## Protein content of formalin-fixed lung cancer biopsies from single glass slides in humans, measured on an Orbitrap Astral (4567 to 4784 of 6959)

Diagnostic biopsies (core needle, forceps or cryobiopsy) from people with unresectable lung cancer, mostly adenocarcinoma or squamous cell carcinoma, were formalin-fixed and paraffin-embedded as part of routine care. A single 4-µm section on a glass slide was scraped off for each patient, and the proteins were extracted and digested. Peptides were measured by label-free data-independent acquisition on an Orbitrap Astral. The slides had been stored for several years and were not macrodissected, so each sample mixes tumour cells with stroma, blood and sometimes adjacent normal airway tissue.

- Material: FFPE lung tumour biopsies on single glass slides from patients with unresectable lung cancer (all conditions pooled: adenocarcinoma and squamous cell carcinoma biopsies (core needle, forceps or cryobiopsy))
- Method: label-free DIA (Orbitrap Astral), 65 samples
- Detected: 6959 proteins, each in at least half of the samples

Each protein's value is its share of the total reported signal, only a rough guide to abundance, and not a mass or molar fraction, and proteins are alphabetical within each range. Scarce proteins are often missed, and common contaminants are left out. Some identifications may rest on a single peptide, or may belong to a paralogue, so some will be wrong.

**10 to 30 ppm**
- AASDHPPT
- ACAD10
- ACYP1
- ARHGEF18
- ARID1B
- ARL2BP
- ARMC8
- ARSA
- ASF1A
- ASNS
- ASPSCR1
- ATF7IP
- ATG5
- BMP2K
- BRAT1
- BRD3
- C1orf35
- C2CD5
- CAMSAP1
- CDC26
- CDK6
- CENPC
- CERS6
- CFD
- CHDH
- CHIT1
- CMTR1
- CNTRL
- CRELD2
- CSNK1G1
- CTDSPL2
- CTSK
- CYFIP2
- CYLD
- CYTH1
- DCK
- DCTD
- DENND4C
- DGAT1
- DMXL2
- DNAAF10
- DUSP14
- DVL2
- E2F4
- EARS2
- ECI2
- EFNB1
- EPHX2
- EPN2
- FAM111A
- FAM177A1
- FAM32A
- FAM50B
- FASTKD5
- FCGR2B
- FNBP1L
- FOCAD
- FOSL2
- FXN
- FYCO1
- FYTTD1
- GALNT5
- GATD1
- GBP7
- GDAP2
- GOLGA4
- GTF2E1
- GUCY1B1
- HOPX
- HPF1
- HSCB
- IFT25
- IGHV5-51
- IGLV1-40
- IKBKG
- INPP4A
- INTS12
- INTS14
- IPO8
- IRAK4
- ITPR1
- KRI1
- LAMTOR2
- LCMT1
- LMBRD1
- LPIN2
- LYAR
- MAGED1
- MAIP1
- MANBA
- MAP2K6
- MARK3
- MBOAT2
- MCUR1
- MED15
- MED8
- MEF2A
- MORF4L1
- MRPL51
- MRPS33
- MTFR1L
- MTMR1
- MTRES1
- MUC4
- NADSYN1
- NCOR2
- NECAP1
- NEDD4
- NFKBIB
- NHSL3
- NOP10
- NOP14
- NPEPL1
- NT5C3A
- NUB1
- NUBP1
- NUDT3
- NUP188
- OARD1
- OCIAD2
- OSBPL1A
- OXR1
- PAPLN
- PARP12
- PCYOX1L
- PDCL3
- PHIP
- PHKG2
- PI4K2A
- PIGBOS1
- PIP4K2B
- PKN1
- PLEKHA2
- PLEKHF2
- PLSCR1
- PM20D2
- POLD1
- POLR2M
- PPIP5K2
- PPP1R11
- PPP1R12B
- PPP4R1
- PPP4R2
- PRMT3
- PROSER2
- PSTPIP1
- PTPRJ
- PTRH2
- PZP
- RAB4A
- RALBP1
- RBM6
- RCL1
- REEP6
- RFX1
- RFX5
- RGS19
- RNF113A
- RPRD2
- RRP15
- RTKN
- SAA1
- SAMD9
- SCD
- SERPINE2
- SIAE
- SIKE1
- SLC12A6
- SLC27A2
- SNX8
- SPECC1
- SREBF2
- SRFBP1
- SRPK1
- STARD7
- STEAP3
- STX10
- STXBP5
- SUPV3L1
- SURF6
- SYNE3
- SYTL4
- TAOK1
- TBC1D17
- TCF25
- TDRD3
- TFB2M
- TLE5
- TMED8
- TMEM184C
- TMEM87B
- TOR1B
- TPPP
- TRAPPC13
- TRAPPC9
- TRIM16
- TXNIP
- TXNL4A
- UBE2Q1
- UBE4A
- UBE4B
- UBR1
- UBR7
- UGT1A6
- UNK
- UQCC4
- UTP23
- VPS37A
- VWA8
- YIF1A
- YPEL5
- ZC3H13
- ZC3HAV1L
- ZC3HC1
- ZFAND6
- ZFPL1
- ZMYM4
- ZNRF2